Neurospora crassa NCU10572 Short chain oxidoreductase

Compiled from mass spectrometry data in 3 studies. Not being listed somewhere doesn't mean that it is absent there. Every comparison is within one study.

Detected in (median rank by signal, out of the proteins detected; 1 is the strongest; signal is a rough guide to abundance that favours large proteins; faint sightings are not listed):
mycelium [no. 860 of 3600 (1 study)]
conidia [no. 970 of 3600 (1 study)]
cultured cells [no. 1400 of 3200 (2 studies, 820 to 1900)]